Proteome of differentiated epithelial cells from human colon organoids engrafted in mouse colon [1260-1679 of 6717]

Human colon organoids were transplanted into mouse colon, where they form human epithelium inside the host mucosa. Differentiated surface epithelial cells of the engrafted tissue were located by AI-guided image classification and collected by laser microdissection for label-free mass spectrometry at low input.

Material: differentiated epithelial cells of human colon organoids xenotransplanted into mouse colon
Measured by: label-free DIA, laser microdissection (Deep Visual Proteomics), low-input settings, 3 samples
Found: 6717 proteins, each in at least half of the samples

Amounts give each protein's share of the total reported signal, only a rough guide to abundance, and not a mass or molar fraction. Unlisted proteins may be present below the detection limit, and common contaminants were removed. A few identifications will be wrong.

rank	gene	accession	description	share (ppm)
1260	DPP3	Q9NY33	Dipeptidyl peptidase 3	120
1261	KLK10	O43240	Kallikrein-10	120
1262	MYO7B	Q6PIF6	Unconventional myosin-VIIb	120
1263	RPS27L	Q71UM5	Ribosomal protein eS27-like	120
1264	NIPSNAP1	Q9BPW8	Protein NipSnap homolog 1	120
1265	RCC2	Q9P258	Protein RCC2	120
1266	ILK	Q13418	Scaffold protein ILK	120
1267	MUC17	Q685J3	Mucin-17	120
1268	CBX3	Q13185	Chromobox protein homolog 3	120
1269	ABCD3	P28288	ATP-binding cassette sub-family D member 3	120
1270	BRK1	Q8WUW1	Protein BRICK1	120
1271	CMAS	Q8NFW8	N-acylneuraminate cytidylyltransferase	120
1272	TSPO	P30536	Translocator protein	120
1273	FDX1	P10109	Adrenodoxin, mitochondrial	120
1274	SUCLA2	Q9P2R7	Succinate--CoA ligase [ADP-forming] subunit beta, mitochondrial	120
1275	PARVA	Q9NVD7	Alpha-parvin	120
1276	XPO1	O14980	Exportin-1	120
1277	FBXL12	Q9NXK8	F-box/LRR-repeat protein 12	120
1278	PGLS	O95336	6-phosphogluconolactonase	120
1279	PRKACA	P17612	cAMP-dependent protein kinase catalytic subunit alpha	120
1280	TRIM25	Q14258	E3 ubiquitin/ISG15 ligase TRIM25	120
1281	ENDOD1	O94919	Endonuclease domain-containing 1 protein	120
1282	LRP1	Q07954	Prolow-density lipoprotein receptor-related protein 1	120
1283	SPCS1	Q9Y6A9	Signal peptidase complex subunit 1	120
1284	NDUFA2	O43678	NADH dehydrogenase [ubiquinone] 1 alpha subcomplex subunit 2	120
1285	TNPO1	Q92973	Transportin-1	120
1286	GCG	P01275	Pro-glucagon	120
1287	PITRM1	Q5JRX3	Presequence protease, mitochondrial	120
1288	FARSB	Q9NSD9	Phenylalanine--tRNA ligase beta subunit	120
1289	ALKBH7	Q9BT30	Alpha-ketoglutarate-dependent dioxygenase alkB homolog 7, mitochondrial	120
1290	POLA1	P09884	DNA polymerase alpha catalytic subunit	120
1291	HEBP1	Q9NRV9	Heme-binding protein 1	120
1292	MCUR1	Q96AQ8	Mitochondrial calcium uniporter regulator 1	120
1293	PRPSAP2	O60256	Phosphoribosyl pyrophosphate synthase-associated protein 2	120
1294	CCAR2	Q8N163	Cell cycle and apoptosis regulator protein 2	120
1295	SLC25A13	Q9UJS0	Electrogenic aspartate/glutamate antiporter SLC25A13, mitochondrial	120
1296	IQGAP2	Q13576	Ras GTPase-activating-like protein IQGAP2	120
1297	EIF3H	O15372	Eukaryotic translation initiation factor 3 subunit H	120
1298	RTRAF	Q9Y224	RNA transcription, translation and transport factor protein	120
1299	GMFB	P60983	Glia maturation factor beta	120
1300	LAMA4	Q16363	Laminin subunit alpha-4	120
1301	PLCB3	Q01970	1-phosphatidylinositol 4,5-bisphosphate phosphodiesterase beta-3	120
1302	FAM120A	Q9NZB2	Constitutive coactivator of PPAR-gamma-like protein 1	120
1303	PPP1R7	Q15435	Protein phosphatase 1 regulatory subunit 7	120
1304	LTA4H	P09960	Leukotriene A-4 hydrolase	120
1305	MYDGF	Q969H8	Myeloid-derived growth factor	120
1306	TANGO2	Q6ICL3	Transport and Golgi organization protein 2 homolog	120
1307	RSU1	Q15404	Ras suppressor protein 1	120
1308	PSMD5	Q16401	26S proteasome non-ATPase regulatory subunit 5	120
1309	TBCC	Q15814	Tubulin-specific chaperone C	120
1310	TSN	Q15631	Translin	120
1311	PSMD6	Q15008	26S proteasome non-ATPase regulatory subunit 6	120
1312	TRPM4	Q8TD43	Transient receptor potential cation channel subfamily M member 4	120
1313	GALK1	P51570	Galactokinase	120
1314	EIF1	P41567	Eukaryotic translation initiation factor 1	120
1315	ARFGEF1	Q9Y6D6	Brefeldin A-inhibited guanine nucleotide-exchange protein 1	120
1316	PLK2	Q9NYY3	Serine/threonine-protein kinase PLK2	120
1317	TSTD1	Q8NFU3	Thiosulfate:glutathione sulfurtransferase	120
1318	NAPRT	Q6XQN6	Nicotinate phosphoribosyltransferase	120
1319	NDUFA6	P56556	NADH dehydrogenase [ubiquinone] 1 alpha subcomplex subunit 6	120
1320	MRRF	Q96E11	Ribosome-recycling factor, mitochondrial	120
1321	VPS33B	Q9H267	Vacuolar protein sorting-associated protein 33B	120
1322	SKP1	P63208	S-phase kinase-associated protein 1	120
1323	PSMD4	P55036	26S proteasome non-ATPase regulatory subunit 4	120
1324	SRC	P12931	Proto-oncogene tyrosine-protein kinase Src	120
1325	COL18A1	P39060	Collagen alpha-1(XVIII) chain	120
1326	EVPL	Q92817	Envoplakin	120
1327	SORBS3	O60504	Vinexin	120
1328	RNF181	Q9P0P0	E3 ubiquitin-protein ligase RNF181	110
1329	VPS36	Q86VN1	Vacuolar protein-sorting-associated protein 36	110
1330	NCLN	Q969V3	BOS complex subunit NCLN	110
1331	ADSS2	P30520	Adenylosuccinate synthetase isozyme 2	110
1332	F11R	Q9Y624	Junctional adhesion molecule A	110
1333	EIF4E	P06730	Eukaryotic translation initiation factor 4E	110
1334	TPP1	O14773	Tripeptidyl-peptidase 1	110
1335	KIF13B	Q9NQT8	Kinesin-like protein KIF13B	110
1336	C11orf54	Q9H0W9	Ester hydrolase C11orf54	110
1337	ABI1	Q8IZP0	Abl interactor 1	110
1338	BRI3BP	Q8WY22	BRI3-binding protein	110
1339	RALA	P11233	Ras-related protein Ral-A	110
1340	SF3A1	Q15459	Splicing factor 3A subunit 1	110
1341	NAXE	Q8NCW5	NAD(P)H-hydrate epimerase	110
1342	PRKAA1	Q13131	5'-AMP-activated protein kinase catalytic subunit alpha-1	110
1343	SHROOM3	Q8TF72	Protein Shroom3	110
1344	RHOT2	Q8IXI1	Mitochondrial Rho GTPase 2	110
1345	SMS	P52788	Spermine synthase	110
1346	SMU1	Q2TAY7	WD40 repeat-containing protein SMU1	110
1347	DEK	P35659	Protein DEK	110
1348	GGH	Q92820	Gamma-glutamyl hydrolase	110
1349	IDH3G	P51553	Isocitrate dehydrogenase [NAD] subunit gamma, mitochondrial	110
1350	ABRACL	Q9P1F3	Costars family protein ABRACL	110
1351	UFC1	Q9Y3C8	Ubiquitin-fold modifier-conjugating enzyme 1	110
1352	TMEM43	Q9BTV4	Transmembrane protein 43	110
1353	ISOC1	Q96CN7	Isochorismatase domain-containing protein 1	110
1354	BAG6	P46379	Large proline-rich protein BAG6	110
1355	SUMO2	P61956	Small ubiquitin-related modifier 2	110
1356	AKR1B1	P15121	Aldo-keto reductase family 1 member B1	110
1357	LPCAT2	Q7L5N7	Lysophosphatidylcholine acyltransferase 2	110
1358	VWA8	A3KMH1	von Willebrand factor A domain-containing protein 8	110
1359	DNM1L	O00429	Dynamin-1-like protein	110
1360	COL5A1	P20908	Collagen alpha-1(V) chain	110
1361	GSTM1	P09488	Glutathione S-transferase Mu 1	110
1362	RAB5A	P20339	Ras-related protein Rab-5A	110
1363	LAMB3	Q13751	Laminin subunit beta-3	110
1364	PSME3	P61289	Proteasome activator complex subunit 3	110
1365	COQ9	O75208	Ubiquinone biosynthesis protein COQ9, mitochondrial	110
1366	TUT7	Q5VYS8	Terminal uridylyltransferase 7	110
1367	SOD1	P00441	Superoxide dismutase [Cu-Zn]	110
1368	THEM6	Q8WUY1	Protein THEM6	110
1369	MAP7	Q14244	Ensconsin	110
1370	CXADR	P78310	Coxsackievirus and adenovirus receptor	110
1371	RAB35	Q15286	Ras-related protein Rab-35	110
1372	PMPCB	O75439	Mitochondrial-processing peptidase subunit beta	110
1373	GRB2	P62993	Growth factor receptor-bound protein 2	110
1374	SF1	Q15637	Splicing factor 1	110
1375	SNX3	O60493	Sorting nexin-3	110
1376	ABCE1	P61221	ATP-binding cassette sub-family E member 1	110
1377	NFIL3	Q16649	Nuclear factor interleukin-3-regulated protein	110
1378	GORASP2	Q9H8Y8	Golgi reassembly-stacking protein 2	110
1379	VAMP5	O95183	Vesicle-associated membrane protein 5	110
1380	NUP205	Q92621	Nuclear pore complex protein Nup205	110
1381	MRPL38	Q96DV4	Large ribosomal subunit protein mL38	110
1382	MCCC2	Q9HCC0	Methylcrotonoyl-CoA carboxylase beta chain, mitochondrial	110
1383	SYAP1	Q96A49	Synapse-associated protein 1	110
1384	SRP14	P37108	Signal recognition particle 14 kDa protein	110
1385	DDX6	P26196	Probable ATP-dependent RNA helicase DDX6	110
1386	LEMD2	Q8NC56	LEM domain-containing protein 2	110
1387	SH3GL1	Q99961	Endophilin-A2	110
1388	YARS1	P54577	Tyrosine--tRNA ligase, cytoplasmic	110
1389	KRAS	P01116	GTPase KRas	110
1390	TPR	P12270	Nucleoprotein TPR	110
1391	TOP1	P11387	DNA topoisomerase 1	110
1392	DNPH1	O43598	5-hydroxymethyl-dUMP N-hydrolase	110
1393	MYO1B	O43795	Unconventional myosin-Ib	110
1394	TRAPPC3	O43617	Trafficking protein particle complex subunit 3	110
1395	HIBADH	P31937	3-hydroxyisobutyrate dehydrogenase, mitochondrial	110
1396	RAB18	Q9NP72	Ras-related protein Rab-18	110
1397	CORO7	P57737	Coronin-7	110
1398	EMC1	Q8N766	ER membrane protein complex subunit 1	110
1399	PSMD8	P48556	26S proteasome non-ATPase regulatory subunit 8	110
1400	RBM25	P49756	RNA-binding protein 25	110
1401	GALNT4	Q8N4A0	Polypeptide N-acetylgalactosaminyltransferase 4	110
1402	PEF1	Q9UBV8	Peflin	110
1403	CAPN5	O15484	Calpain-5	110
1404	ATP6V1E1	P36543	V-type proton ATPase subunit E 1	110
1405	TMOD3	Q9NYL9	Tropomodulin-3	110
1406	NUTF2	P61970	Nuclear transport factor 2	110
1407	NUDT21	O43809	Cleavage and polyadenylation specificity factor subunit 5	110
1408	CD2AP	Q9Y5K6	CD2-associated protein	110
1409	TSG101	Q99816	Tumor susceptibility gene 101 protein	110
1410	CNPY2	Q9Y2B0	Protein canopy homolog 2	110
1411	USH1C	Q9Y6N9	Harmonin	110
1412	NDUFA5	Q16718	NADH dehydrogenase [ubiquinone] 1 alpha subcomplex subunit 5	110
1413	SLC25A20	O43772	Mitochondrial carnitine/acylcarnitine carrier protein	110
1414	IL16	Q14005	Pro-interleukin-16	110
1415	ATL3	Q6DD88	Atlastin-3	110
1416	XRN2	Q9H0D6	5'-3' exoribonuclease 2	110
1417	SLK	Q9H2G2	STE20-like serine/threonine-protein kinase	110
1418	HM13	Q8TCT9	Signal peptide peptidase	110
1419	CDV3	Q9UKY7	Protein CDV3 homolog	110
1420	TBC1D15	Q8TC07	TBC1 domain family member 15	110
1421	PSMB3	P49720	Proteasome subunit beta type-3	110
1422	TPD52L2	O43399	Tumor protein D54	110
1423	HCCS	P53701	Holocytochrome c-type synthase	110
1424	SNRPF	P62306	Small nuclear ribonucleoprotein F	110
1425	PYGL	P06737	Glycogen phosphorylase, liver form	110
1426	HOXB9	P17482	Homeobox protein Hox-B9	110
1427	RETSAT	Q6NUM9	All-trans-retinol 13,14-reductase	110
1428	BCLAF1	Q9NYF8	Bcl-2-associated transcription factor 1	110
1429	DPY30	Q9C005	Protein dpy-30 homolog	110
1430	FMO2	Q99518	Flavin-containing monooxygenase 2	110
1431	TOLLIP	Q9H0E2	Toll-interacting protein	110
1432	FSCN1	Q16658	Fascin	110
1433	MAT2B	Q9NZL9	Methionine adenosyltransferase 2 subunit beta	110
1434	PICALM	Q13492	Phosphatidylinositol-binding clathrin assembly protein	110
1435	SNAP23	O00161	Synaptosomal-associated protein 23	110
1436	MYLK	Q15746	Myosin light chain kinase, smooth muscle	100
1437	FAM114A1	Q8IWE2	Protein NOXP20	100
1438	GOLM2	Q6P4E1	Protein GOLM2	100
1439	VPS25	Q9BRG1	Vacuolar protein-sorting-associated protein 25	100
1440	SMC1A	Q14683	Structural maintenance of chromosomes protein 1A	100
1441	VASP	P50552	Vasodilator-stimulated phosphoprotein	100
1442	SLC30A1	Q9Y6M5	Proton-coupled zinc antiporter SLC30A1	100
1443	PPP2R2A	P63151	Serine/threonine-protein phosphatase 2A 55 kDa regulatory subunit B alpha isoform	100
1444	ILVBL	A1L0T0	2-hydroxyacyl-CoA lyase 2	100
1445	ABCF1	Q8NE71	ATP-binding cassette sub-family F member 1	100
1446	PGAM1	P18669	Phosphoglycerate mutase 1	100
1447	MRPL43	Q8N983	Large ribosomal subunit protein mL43	100
1448	ACAD9	Q9H845	Complex I assembly factor ACAD9, mitochondrial	100
1449	AIMP2	Q13155	Aminoacyl tRNA synthase complex-interacting multifunctional protein 2	100
1450	COTL1	Q14019	Coactosin-like protein	100
1451	UPF1	Q92900	Regulator of nonsense transcripts 1	100
1452	CHPF	Q8IZ52	Chondroitin sulfate synthase 2	100
1453	NDUFS7	O75251	NADH dehydrogenase [ubiquinone] iron-sulfur protein 7, mitochondrial	100
1454	MTMR11	A4FU01	Myotubularin-related protein 11	100
1455	NDUFV3	P56181	NADH dehydrogenase [ubiquinone] flavoprotein 3, mitochondrial	100
1456	SON	P18583	Protein SON	100
1457	PGAM5	Q96HS1	Serine/threonine-protein phosphatase PGAM5, mitochondrial	100
1458	RAB22A	Q9UL26	Ras-related protein Rab-22A	100
1459	C4A	P0C0L4	Complement C4-A	100
1460	CNP	P09543	2',3'-cyclic-nucleotide 3'-phosphodiesterase	100
1461	CAB39	Q9Y376	Calcium-binding protein 39	100
1462	UBE2M	P61081	NEDD8-conjugating enzyme Ubc12	100
1463	RABL6	Q3YEC7	Rab-like protein 6	100
1464	DNAJB11	Q9UBS4	DnaJ homolog subfamily B member 11	100
1465	ARGLU1	Q9NWB6	Arginine and glutamate-rich protein 1	100
1466	FKBP3	Q00688	Peptidyl-prolyl cis-trans isomerase FKBP3	100
1467	NAP1L1	P55209	Nucleosome assembly protein 1-like 1	100
1468	GOLIM4	O00461	Golgi integral membrane protein 4	100
1469	EFTUD2	Q15029	116 kDa U5 small nuclear ribonucleoprotein component	100
1470	DCTN1	Q14203	Dynactin subunit 1	100
1471	PRPS2	P11908	Ribose-phosphate pyrophosphokinase 2	100
1472	IGBP1	P78318	Immunoglobulin-binding protein 1	100
1473	FMC1	Q96HJ9	Protein FMC1 homolog	100
1474	RAD21	O60216	Double-strand-break repair protein rad21 homolog	100
1475	GFM1	Q96RP9	Elongation factor G, mitochondrial	100
1476	FLII	Q13045	Protein flightless-1 homolog	100
1477	MT-CO1	P00395	Cytochrome c oxidase subunit 1	100
1478	CTSC	P53634	Dipeptidyl peptidase 1	100
1479	PAPSS1	O43252	Bifunctional 3'-phosphoadenosine 5'-phosphosulfate synthase 1	100
1480	NID2	Q14112	Nidogen-2	100
1481	DDX46	Q7L014	Probable ATP-dependent RNA helicase DDX46	100
1482	CTSB	P07858	Cathepsin B	100
1483	UBE2I	P63279	SUMO-conjugating enzyme UBC9	100
1484	KTN1	Q86UP2	Kinectin	100
1485	EMD	P50402	Emerin	100
1486	PRPF40A	O75400	Pre-mRNA-processing factor 40 homolog A	99
1487	SNX12	Q9UMY4	Sorting nexin-12	99
1488	NDUFS4	O43181	NADH dehydrogenase [ubiquinone] iron-sulfur protein 4, mitochondrial	99
1489	LRRFIP1	Q32MZ4	Leucine-rich repeat flightless-interacting protein 1	99
1490	KAT6A	Q92794	Histone acetyltransferase KAT6A	99
1491	DCXR	Q7Z4W1	L-xylulose reductase	99
1492	SUPT16H	Q9Y5B9	FACT complex subunit SPT16	99
1493	AGA	P20933	N(4)-(beta-N-acetylglucosaminyl)-L-asparaginase	99
1494	SUGT1	Q9Y2Z0	Protein SGT1 homolog	99
1495	GSTM3	P21266	Glutathione S-transferase Mu 3	99
1496	MYO1E	Q12965	Unconventional myosin-Ie	98
1497	MCM6	Q14566	DNA replication licensing factor MCM6	98
1498	COMT	P21964	Catechol O-methyltransferase	98
1499	HEPH	Q9BQS7	Hephaestin	98
1500	LXN	Q9BS40	Latexin	98
1501	TMEM97	Q5BJF2	Sigma intracellular receptor 2	98
1502	UBR4	Q5T4S7	E3 ubiquitin-protein ligase UBR4	98
1503	ACTBL2	Q562R1	Beta-actin-like protein 2	98
1504	MYADM	Q96S97	Myeloid-associated differentiation marker	98
1505	PTGFRN	Q9P2B2	Prostaglandin F2 receptor negative regulator	98
1506	MT-ND5	P03915	NADH-ubiquinone oxidoreductase chain 5	98
1507	MYO18A	Q92614	Unconventional myosin-XVIIIa	98
1508	GPHN	Q9NQX3	Gephyrin	98
1509	SAMHD1	Q9Y3Z3	Deoxynucleoside triphosphate triphosphohydrolase SAMHD1	98
1510	MUC13	Q9H3R2	Mucin-13	98
1511	SLC25A12	O75746	Electrogenic aspartate/glutamate antiporter SLC25A12, mitochondrial	98
1512	HID1	Q8IV36	Protein HID1	98
1513	STRAP	Q9Y3F4	Serine-threonine kinase receptor-associated protein	98
1514	NUDT5	Q9UKK9	ADP-sugar pyrophosphatase	98
1515	MRPL37	Q9BZE1	Large ribosomal subunit protein mL37	98
1516	RBM47	A0AV96	RNA-binding protein 47	98
1517	SBF1	O95248	Myotubularin-related protein 5	97
1518	ACBD3	Q9H3P7	Golgi resident protein GCP60	97
1519	CLPP	Q16740	ATP-dependent Clp protease proteolytic subunit, mitochondrial	97
1520	SAP18	O00422	Histone deacetylase complex subunit SAP18	97
1521	ERP29	P30040	Endoplasmic reticulum resident protein 29	97
1522	ACSS1	Q9NUB1	Acetyl-coenzyme A synthetase 2-like, mitochondrial	97
1523	UROD	P06132	Uroporphyrinogen decarboxylase	97
1524	ANKS4B	Q8N8V4	Ankyrin repeat and SAM domain-containing protein 4B	97
1525	PSMB5	P28074	Proteasome subunit beta type-5	97
1526	SRPRA	P08240	Signal recognition particle receptor subunit alpha	97
1527	DNAJC8	O75937	DnaJ homolog subfamily C member 8	97
1528	PRRC1	Q96M27	Protein PRRC1	97
1529	RSL1D1	O76021	Ribosomal L1 domain-containing protein 1	97
1530	BAIAP2L1	Q9UHR4	BAR/IMD domain-containing adapter protein 2-like 1	96
1531	OPA1	O60313	Dynamin-like GTPase OPA1, mitochondrial	96
1532	APOE	P02649	Apolipoprotein E	96
1533	GAK	O14976	Cyclin-G-associated kinase	96
1534	SF3A3	Q12874	Splicing factor 3A subunit 3	96
1535	MRPL47	Q9HD33	Large ribosomal subunit protein uL29m	96
1536	RPL32	P62910	Large ribosomal subunit protein eL32	96
1537	PPIF	P30405	Peptidyl-prolyl cis-trans isomerase F, mitochondrial	96
1538	COG8	Q96MW5	Conserved oligomeric Golgi complex subunit 8	96
1539	SYNE1	Q8NF91	Nesprin-1	96
1540	MEMO1	Q9Y316	Protein MEMO1	96
1541	MAGOH	P61326	Protein mago nashi homolog	96
1542	EXOC4	Q96A65	Exocyst complex component 4	96
1543	CHMP3	Q9Y3E7	Charged multivesicular body protein 3	96
1544	SCCPDH	Q8NBX0	Saccharopine dehydrogenase-like oxidoreductase	96
1545	GLS	O94925	Glutaminase kidney isoform, mitochondrial	96
1546	FIS1	Q9Y3D6	Mitochondrial fission 1 protein	96
1547	SFXN1	Q9H9B4	Sideroflexin-1	96
1548	RPA2	P15927	Replication protein A 32 kDa subunit	96
1549	AFDN	P55196	Afadin	96
1550	SMC3	Q9UQE7	Structural maintenance of chromosomes protein 3	96
1551	COASY	Q13057	Bifunctional coenzyme A synthase	95
1552	MYO5B	Q9ULV0	Unconventional myosin-Vb	95
1553	SSRP1	Q08945	FACT complex subunit SSRP1	95
1554	SLC35B2	Q8TB61	Adenosine 3'-phospho 5'-phosphosulfate transporter 1	95
1555	BTF3L4	Q96K17	Transcription factor BTF3 homolog 4	95
1556	BDH2	Q9BUT1	Dehydrogenase/reductase SDR family member 6	95
1557	RAB1B	Q9H0U4	Ras-related protein Rab-1B	95
1558	FLOT2	Q14254	Flotillin-2	95
1559	CSNK2B	P67870	Casein kinase II subunit beta	95
1560	TPP2	P29144	Tripeptidyl-peptidase 2	95
1561	PFDN6	O15212	Prefoldin subunit 6	95
1562	ERO1A	Q96HE7	ERO1-like protein alpha	95
1563	MTA2	O94776	Metastasis-associated protein MTA2	95
1564	FAM83H	Q6ZRV2	Protein FAM83H	94
1565	MTPN	P58546	Myotrophin	94
1566	CCDC88B	A6NC98	Coiled-coil domain-containing protein 88B	94
1567	SACM1L	Q9NTJ5	Phosphatidylinositol-3-phosphatase SAC1	94
1568	MTDH	Q86UE4	Protein LYRIC	94
1569	SRSF4	Q08170	Serine/arginine-rich splicing factor 4	94
1570	SH3BGRL	O75368	Adapter SH3BGRL	94
1571	TFAM	Q00059	Transcription factor A, mitochondrial	94
1572	MAPK6	Q16659	Mitogen-activated protein kinase 6	94
1573	YKT6	O15498	Synaptobrevin homolog YKT6	94
1574	ATP5MK	Q96IX5	ATP synthase F(0) complex subunit k, mitochondrial	94
1575	CYB5A	P00167	Cytochrome b5	94
1576	RHOG	P84095	Rho-related GTP-binding protein RhoG	94
1577	FUT6	P51993	4-galactosyl-N-acetylglucosaminide 3-alpha-L-fucosyltransferase FUT6	94
1578	CDK11B	P21127	Cyclin-dependent kinase 11B	94
1579	GALNT1	Q10472	Polypeptide N-acetylgalactosaminyltransferase 1	94
1580	CYP27A1	Q02318	Sterol 26-hydroxylase, mitochondrial	93
1581	CASP3	P42574	Caspase-3	93
1582	MT-ND1	P03886	NADH-ubiquinone oxidoreductase chain 1	93
1583	IDH3B	O43837	Isocitrate dehydrogenase [NAD] subunit beta, mitochondrial	93
1584	TXNDC12	O95881	Thioredoxin domain-containing protein 12	93
1585	SH3GLB2	Q9NR46	Endophilin-B2	93
1586	FBLIM1	Q8WUP2	Filamin-binding LIM protein 1	93
1587	CTSS	P25774	Cathepsin S	93
1588	TFRC	P02786	Transferrin receptor protein 1	93
1589	ETFDH	Q16134	Electron transfer flavoprotein-ubiquinone oxidoreductase, mitochondrial	93
1590	LYN	P07948	Tyrosine-protein kinase Lyn	93
1591	CCAR1	Q8IX12	Cell division cycle and apoptosis regulator protein 1	93
1592	KCTD14	Q9BQ13	BTB/POZ domain-containing protein KCTD14	93
1593	ITGA5	P08648	Integrin alpha-5	93
1594	AGPS	O00116	Alkyldihydroxyacetonephosphate synthase, peroxisomal	92
1595	PGRMC2	O15173	Membrane-associated progesterone receptor component 2	92
1596	MRPL49	Q13405	Large ribosomal subunit protein mL49	92
1597	NAPG	Q99747	Gamma-soluble NSF attachment protein	92
1598	UBE2L3	P68036	Ubiquitin-conjugating enzyme E2 L3	92
1599	DLG1	Q12959	Disks large homolog 1	92
1600	ATP6V1G1	O75348	V-type proton ATPase subunit G 1	92
1601	FKBP4	Q02790	Peptidyl-prolyl cis-trans isomerase FKBP4	92
1602	AHCYL2	Q96HN2	Adenosylhomocysteinase 3	92
1603	CRKL	P46109	Crk-like protein	92
1604	MYH10	P35580	Myosin-10	92
1605	CARMIL1	Q5VZK9	F-actin-uncapping protein LRRC16A	92
1606	FERMT1	Q9BQL6	Fermitin family homolog 1	92
1607	UBE2K	P61086	Ubiquitin-conjugating enzyme E2 K	92
1608	PAK1	Q13153	Serine/threonine-protein kinase PAK 1	92
1609	BPNT2	Q9NX62	Golgi-resident adenosine 3',5'-bisphosphate 3'-phosphatase	92
1610	DNAJC11	Q9NVH1	DnaJ homolog subfamily C member 11	91
1611	MYL1	P05976	Myosin light chain 1/3, skeletal muscle isoform	91
1612	ESYT2	A0FGR8	Extended synaptotagmin-2	91
1613	SPINT1	O43278	Kunitz-type protease inhibitor 1	91
1614	FLOT1	O75955	Flotillin-1	91
1615	ROCK2	O75116	Rho-associated protein kinase 2	91
1616	MIA3	Q5JRA6	Transport and Golgi organization protein 1 homolog	91
1617	DDX42	Q86XP3	ATP-dependent RNA helicase DDX42	91
1618	NOTCH3	Q9UM47	Neurogenic locus notch homolog protein 3	91
1619	TSPAN3	O60637	Tetraspanin-3	91
1620	NOMO1	Q15155	BOS complex subunit NOMO1	91
1621	DAP3	P51398	Small ribosomal subunit protein mS29	91
1622	PAFAH1B3	Q15102	Platelet-activating factor acetylhydrolase IB subunit alpha1	91
1623	ST14	Q9Y5Y6	Suppressor of tumorigenicity 14 protein	90
1624	HMGB3	O15347	High mobility group protein B3	90
1625	SEC16A	O15027	Protein transport protein Sec16A	90
1626	NSDHL	Q15738	Sterol-4-alpha-carboxylate 3-dehydrogenase, decarboxylating	90
1627	PFDN2	Q9UHV9	Prefoldin subunit 2	90
1628	ACOX1	Q15067	Peroxisomal acyl-coenzyme A oxidase 1	90
1629	HSPH1	Q92598	Heat shock protein 105 kDa	90
1630	PPM1G	O15355	Protein phosphatase 1G	90
1631	HNMT	P50135	Histamine N-methyltransferase	90
1632	UCHL3	P15374	Ubiquitin carboxyl-terminal hydrolase isozyme L3	90
1633	SRP68	Q9UHB9	Signal recognition particle subunit SRP68	90
1634	AP3B1	O00203	AP-3 complex subunit beta-1	90
1635	LCP1	P13796	Plastin-2	90
1636	ACY1	Q03154	Aminoacylase-1	90
1637	TSPAN13/TSPAN31	O95857	Tetraspanin-13	90
1638	HUWE1	Q7Z6Z7	E3 ubiquitin-protein ligase HUWE1	89
1639	MRPL41	Q8IXM3	Large ribosomal subunit protein mL41	89
1640	LAMP2	P13473	Lysosome-associated membrane glycoprotein 2	89
1641	PIN1	Q13526	Peptidyl-prolyl cis-trans isomerase NIMA-interacting 1	89
1642	SULT2B1	O00204	Sulfotransferase 2B1	89
1643	CALU	O43852	Calumenin	89
1644	ERLIN1	O75477	Erlin-1	89
1645	MCCC1	Q96RQ3	Methylcrotonoyl-CoA carboxylase subunit alpha, mitochondrial	88
1646	TNXB	P22105	Tenascin-X	88
1647	SNRNP40	Q96DI7	U5 small nuclear ribonucleoprotein 40 kDa protein	88
1648	SLC44A2	Q8IWA5	Choline transporter-like protein 2	88
1649	VWA5A	O00534	von Willebrand factor A domain-containing protein 5A	88
1650	GSDMB	Q8TAX9	Gasdermin-B	88
1651	GALNT2	Q10471	Polypeptide N-acetylgalactosaminyltransferase 2	88
1652	JPT1	Q9UK76	Jupiter microtubule associated homolog 1	88
1653	RAB3GAP2	Q9H2M9	Rab3 GTPase-activating protein non-catalytic subunit	88
1654	RAB21	Q9UL25	Ras-related protein Rab-21	88
1655	CD47	Q08722	Leukocyte surface antigen CD47	88
1656	DERL1	Q9BUN8	Derlin-1	88
1657	AK9	Q5TCS8	Adenylate kinase 9	88
1658	TIMM44	O43615	Mitochondrial import inner membrane translocase subunit TIM44	88
1659	TNC	P24821	Tenascin	88
1660	GHITM	Q9H3K2	Growth hormone-inducible transmembrane protein	88
1661	ERMP1	Q7Z2K6	Endoplasmic reticulum metallopeptidase 1	88
1662	GSTZ1	O43708	Maleylacetoacetate isomerase	88
1663	SNX6	Q9UNH7	Sorting nexin-6	88
1664	AP1S1	P61966	AP-1 complex subunit sigma-1A	87
1665	NUBPL	Q8TB37	Iron-sulfur cluster transfer protein NUBPL	87
1666	HSD17B11	Q8NBQ5	Estradiol 17-beta-dehydrogenase 11	87
1667	ERAP1	Q9NZ08	Endoplasmic reticulum aminopeptidase 1	87
1668	MRPL24	Q96A35	Large ribosomal subunit protein uL24m	87
1669	PPP1R12A	O14974	Protein phosphatase 1 regulatory subunit 12A	87
1670	STAT1	P42224	Signal transducer and activator of transcription 1-alpha/beta	87
1671	TRMT10C	Q7L0Y3	tRNA methyltransferase 10 homolog C	86
1672	WDR77	Q9BQA1	Methylosome protein WDR77	86
1673	CAPN9	O14815	Calpain-9	86
1674	PPP1R1B	Q9UD71	Protein phosphatase 1 regulatory subunit 1B	86
1675	ACIN1	Q9UKV3	Apoptotic chromatin condensation inducer in the nucleus	86
1676	HK2	P52789	Hexokinase-2	86
1677	DGLUCY	Q7Z3D6	D-glutamate cyclase, mitochondrial	86
1678	ABCC3	O15438	ATP-binding cassette sub-family C member 3	86
1679	CACYBP	Q9HB71	Calcyclin-binding protein	86